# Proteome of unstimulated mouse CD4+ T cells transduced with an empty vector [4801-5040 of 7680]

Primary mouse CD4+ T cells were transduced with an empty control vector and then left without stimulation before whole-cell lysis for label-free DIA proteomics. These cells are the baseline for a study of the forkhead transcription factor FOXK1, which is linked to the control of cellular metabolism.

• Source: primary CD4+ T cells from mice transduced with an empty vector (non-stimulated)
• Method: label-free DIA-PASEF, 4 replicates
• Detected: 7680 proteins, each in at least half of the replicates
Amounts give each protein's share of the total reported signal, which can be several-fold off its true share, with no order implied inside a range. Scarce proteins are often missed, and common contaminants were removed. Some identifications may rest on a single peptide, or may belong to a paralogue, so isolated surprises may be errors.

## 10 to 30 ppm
Gene	Protein name
Abcb8	Mitochondrial potassium channel ATP-binding subunit
Abraxas1	BRCA1-A complex subunit Abraxas 1
Acox1	Peroxisomal acyl-coenzyme A oxidase 1
Akap8l	A-kinase anchor protein 8-like
Akap9	A kinase (PRKA) anchor protein (yotiao) 9
Alg3	Dol-P-Man:Man(5)GlcNAc(2)-PP-Dol alpha-1,3-mannosyltransferase
Amdhd2	N-acetylglucosamine-6-phosphate deacetylase
Ammecr1	Nuclear protein AMMECR1
Ammecr1l	AMMECR1-like protein
Angel2	Protein angel homolog 2
Ankzf1	tRNA endonuclease ANKZF1
Aptx	Aprataxin
Arap1	Arf-GAP with Rho-GAP domain, ANK repeat and PH domain-containing protein 1
Arg1	Arginase-1
Arl6ip1	ADP-ribosylation factor-like protein 6-interacting protein 1
Armh3	Armadillo-like helical domain-containing protein 3
Arnt	Aryl hydrocarbon receptor nuclear translocator
Ascc2	Activating signal cointegrator 1 complex subunit 2
Atn1	Atrophin-1
Atp6v0a2	V-type proton ATPase 116 kDa subunit a 2
B3gat3	Galactosylgalactosylxylosylprotein 3-beta-glucuronosyltransferase 3
Bach2	Transcription regulator protein BACH2
Bard1	BRCA1-associated RING domain protein 1
Bckdha	2-oxoisovalerate dehydrogenase subunit alpha
Becn1	Beclin-1
Bmi1	Polycomb complex protein BMI-1
Bnip3	BCL2/adenovirus E1B 19 kDa protein-interacting protein 3
Bpnt2	Golgi-resident adenosine 3',5'-bisphosphate 3'-phosphatase
Brca1	Breast cancer type 1 susceptibility protein homolog
Cacul1	CDK2-associated and cullin domain-containing protein 1
Cant1	Soluble calcium-activated nucleotidase 1
Cdk13	Cyclin-dependent kinase 13
Cenpu	Centromere protein U
Cep85	Centrosomal protein of 85 kDa
Chmp7	Charged multivesicular body protein 7
Cic	Protein capicua homolog
Cmpk2	UMP-CMP kinase 2, mitochondrial
Col4a2	Collagen alpha-2(IV) chain
Coq3	Ubiquinone biosynthesis O-methyltransferase, mitochondrial
Cox16	Cytochrome c oxidase assembly protein COX16 homolog, mitochondrial
Cox17	Cytochrome c oxidase copper chaperone
Cox7a2	Cytochrome c oxidase subunit 7A2, mitochondrial
Cox7a2l	Cytochrome c oxidase subunit 7A2-like, mitochondrial
Crtc3	CREB-regulated transcription coactivator 3
Ctbs	Di-N-acetylchitobiase
Cux1	Protein CASP
Cxcr4	C-X-C chemokine receptor type 4
Cyb561a3	Lysosomal membrane ascorbate-dependent ferrireductase CYB561A3
Dcp1b	mRNA-decapping enzyme 1B
Derl2	Derlin-2
Dlg3	Disks large homolog 3
Dnase2	Deoxyribonuclease-2-alpha
Dpy19l1	Protein C-mannosyl-transferase DPY19L1
DSCC1	Sister chromatid cohesion protein DCC1
Eaf1	ELL-associated factor 1
Emsy	BRCA2-interacting transcriptional repressor EMSY
Engase	Cytosolic endo-beta-N-acetylglucosaminidase
Epm2aip1	EPM2A-interacting protein 1
Ercc1	DNA excision repair protein ERCC-1
Ercc2	General transcription and DNA repair factor IIH helicase subunit XPD
Fads1	Acyl-CoA (8-3)-desaturase
Fam78a	Protein FAM78A
Fdft1	Squalene synthase
Fech	Ferrochelatase, mitochondrial
Fhip2a	FHF complex subunit HOOK interacting protein 2A
Fibp	Acidic fibroblast growth factor intracellular-binding protein
Fn3krp	Ketosamine-3-kinase
Fra10ac1	Protein FRA10AC1 homolog
Fxn	Frataxin, mitochondrial
Fyttd1	UAP56-interacting factor
Galnt6	Polypeptide N-acetylgalactosaminyltransferase 6
Galt	Galactose-1-phosphate uridylyltransferase
Gatb	Glutamyl-tRNA(Gln) amidotransferase subunit B, mitochondrial
Gcc1	GRIP and coiled-coil domain-containing protein 1
Gigyf1	GRB10-interacting GYF protein 1
Gm55359	Predicted gene, 55359
Gnptg	N-acetylglucosamine-1-phosphotransferase subunit gamma
Golph3	Golgi phosphoprotein 3
Golph3l	Golgi phosphoprotein 3-like
Golt1b	Vesicle transport protein GOT1B
Gon4l	GON-4-like protein
Gpr132	Probable G-protein coupled receptor 132
Gramd4	GRAM domain-containing protein 4
Grsf1	G-rich sequence factor 1
Gsdma	Gasdermin-A
Gstm1	glutathione transferase
Gstz1	Maleylacetoacetate isomerase
Gtf2h2	General transcription factor IIH subunit 2
Gzmc	Granzyme C
Hdgfl3	Hepatoma-derived growth factor-related protein 3
Hip1	Huntingtin-interacting protein 1
Hook1	Protein Hook homolog 1
Hook3	Protein Hook homolog 3
Hsd17b7	3-keto-steroid reductase/17-beta-hydroxysteroid dehydrogenase 7
Hsf1	Heat shock factor protein 1
Hvcn1	Voltage-gated hydrogen channel 1
Ibtk	Inhibitor of Bruton tyrosine kinase
Ift25	Intraflagellar transport protein 25 homolog
Igfbp3	Insulin-like growth factor-binding protein 3
Ino80c	INO80 complex subunit C
Irf9	Interferon regulatory factor 9
Irgq	Immunity-related GTPase family Q protein
Itch	E3 ubiquitin-protein ligase Itchy
Itfg2	KICSTOR complex protein ITFG2
Itm2b	Integral membrane protein 2B
Jmjd6	Bifunctional arginine demethylase and lysyl-hydroxylase JMJD6
Kdm4a	Lysine-specific demethylase 4A
Kiaa0319l	Dyslexia-associated protein KIAA0319-like protein
Kif13b	Kinesin family member 13B
Kptn	KICSTOR complex protein kaptin
Kyat1	Kynurenine--oxoglutarate transaminase 1
L2hgdh	L-2-hydroxyglutarate dehydrogenase, mitochondrial
Lman2l	VIP36-like protein
Macrod1	ADP-ribose glycohydrolase MACROD1
Map2k6	Dual specificity mitogen-activated protein kinase kinase 6
Map3k2	Mitogen-activated protein kinase kinase kinase 2
Mkrn2	E3 ubiquitin-protein ligase makorin-2
Mrm3	rRNA methyltransferase 3, mitochondrial
Mrtfa	Myocardin-related transcription factor A
Msl1	Male-specific lethal 1 homolog
Mtbp	Mdm2-binding protein
Mynn	Myoneurin
N4bp2l1	NEDD4-binding protein 2-like 1
Naa12	N-terminal amino-acid N(alpha)-acetyltransferase NatA
Naa16	N-alpha-acetyltransferase 16, NatA auxiliary subunit
Nck2	Cytoplasmic protein NCK2
Nedd9	Enhancer of filamentation 1
Nme7	Nucleoside diphosphate kinase homolog 7
Npat	Protein NPAT
Nsd1	Nuclear receptor-binding SET-domain protein 1
Nsun6	tRNA (cytosine(72)-C(5))-methyltransferase NSUN6
Ntmt1	N-terminal Xaa-Pro-Lys N-methyltransferase 1
Nupl2	Nucleoporin like 2
Otud7b	OTU domain-containing protein 7B
Otulinl	Inactive ubiquitin thioesterase OTULINL
Pag1	Phosphoprotein associated with glycosphingolipid-enriched microdomains 1
Pagr1a	PAXIP1-associated glutamate-rich protein 1A
Pak3	Serine/threonine-protein kinase PAK 3
Pask	PAS domain-containing serine/threonine-protein kinase
Pcyox1	Prenylcysteine oxidase 1
Pdcd2l	Programmed cell death protein 2-like
Pdp2	[Pyruvate dehydrogenase [acetyl-transferring]]-phosphatase 2, mitochondrial
Pecam1	Platelet endothelial cell adhesion molecule
Pip5k1a	Phosphatidylinositol 4-phosphate 5-kinase type-1 alpha
Pkn2	Serine/threonine-protein kinase N2
Pmm1	Phosphomannomutase 1
Pofut2	GDP-fucose protein O-fucosyltransferase 2
Polk	DNA polymerase kappa
Polr1d	DNA-directed RNA polymerases I and III subunit RPAC2
Pop5	Ribonuclease P/MRP protein subunit POP5
Pop7	Ribonuclease P protein subunit p20
Ppox	Protoporphyrinogen oxidase
Ppp1r14b	Protein phosphatase 1 regulatory subunit 14B
Prmt9	Protein arginine N-methyltransferase 9
Ptgr1	Prostaglandin reductase 1
Pus3	tRNA pseudouridine(38/39) synthase
Q3U6N9	UPF0488 protein C8orf33 homolog
Rabl3	Rab-like protein 3
Rdh12	Retinol dehydrogenase 12
Rfx3	Regulatory factor X, 3 (influences HLA class II expression)
Rnf123	E3 ubiquitin-protein ligase RNF123
Rnf220	Ring finger protein 220
Rps6kb2	Ribosomal protein S6 kinase beta-2
Rptor	Regulatory-associated protein of mTOR
Rpusd2	Pseudouridylate synthase RPUSD2
Rsrc1	Serine/Arginine-related protein 53
Rufy1	RUN and FYVE domain-containing protein 1
Rusf1	RUS family member 1
Sap30l	Histone deacetylase complex subunit SAP30L
Scyl3	Protein-associating with the carboxyl-terminal domain of ezrin
Sdhaf1	Succinate dehydrogenase assembly factor 1, mitochondrial
Selenos	Selenoprotein S
Sesn3	Sestrin-3
Sharpin	Sharpin
Sike1	Suppressor of IKBKE 1
Sirt5	NAD-dependent protein deacylase sirtuin-5, mitochondrial
Ska3	SKA complex subunit 3
Sla	Src-like-adapter
Slc25a33	Solute carrier family 25 member 33
Slc35a1	CMP-sialic acid transporter
Slc35f2	Solute carrier family 35 member F2
Slc37a4	Solute carrier family 37 (glucose-6-phosphate transporter), member 4
Slfn9	Schlafen family member 9
Smg6	Telomerase-binding protein EST1A
Smpd1	Sphingomyelin phosphodiesterase
Snap47	Synaptosomal-associated protein 47
Snapin	SNARE-associated protein Snapin
Snx17	Sorting nexin-17
Spast	Spastin
Spin1	Spindlin-1
Sqle	Squalene monooxygenase
Srd5a3	Polyprenal reductase
St6gal1	Beta-galactoside alpha-2,6-sialyltransferase 1
Stau1	Staufen (RNA binding protein) homolog 1 (Drosophila)
Stxbp5	Syntaxin-binding protein 5
Sugp2	SURP and G-patch domain-containing protein 2
Synrg	Synergin gamma
Tbc1d22a	TBC1 domain family member 22A
Tbpl1	TATA box-binding protein-like 1
Tcf25	Ribosome quality control complex subunit TCF25
Tfpt	TCF3 fusion partner homolog
Thap12	52 kDa repressor of the inhibitor of the protein kinase
Timmdc1	Complex I assembly factor TIMMDC1, mitochondrial
Tm2d3	TM2 domain-containing protein 3
Tmem101	Transmembrane protein 101
Tmem104	Transmembrane protein 104
Tmem168	Transmembrane protein 168
Tmem230	Transmembrane protein 230
Trappc11	Trafficking protein particle complex subunit 11
Trappc13	Trafficking protein particle complex subunit 13
Trappc9	Trafficking protein particle complex subunit 9
Trav12-1	T cell receptor alpha variable 12D-1
Trbv31	T cell receptor beta, variable 31
Trex1	Three-prime repair exonuclease 1
Trim21	RING-type E3 ubiquitin transferase
Trim24	Transcription intermediary factor 1-alpha
Trim32	E3 ubiquitin-protein ligase TRIM32
Tsen54	tRNA-splicing endonuclease subunit Sen54
Tspan14	Tetraspanin-14
Ttk	Dual specificity protein kinase TTK
Tubb2b	Tubulin beta-2B chain
Tubgcp4	Gamma-tubulin complex component 4
Tvp23b	Golgi apparatus membrane protein TVP23 homolog B
Ubl7	Ubiquitin-like protein 7
Ubr1	E3 ubiquitin-protein ligase UBR1
Uqcr11	Cytochrome b-c1 complex subunit 10
Vcpkmt	Protein N-lysine methyltransferase METTL21D
Vkorc1l1	Vitamin K epoxide reductase complex subunit 1-like protein 1
Vps11	Vacuolar protein sorting-associated protein 11 homolog
Vps53	Vacuolar protein sorting-associated protein 53 homolog
Washc3	WASH complex subunit 3
Wdr45	WD repeat domain phosphoinositide-interacting protein 4
Ydjc	Carbohydrate deacetylase
Zc3h7b	Zinc finger CCCH type containing 7B
Zmym3	Zinc finger MYM-type protein 3
Znf143	Zinc finger protein 143
Znf24	Zinc finger protein 24
Znf865	Zinc finger protein 865
Znfx1	NFX1-type zinc finger-containing protein 1
Zyg11b	Protein zyg-11 homolog B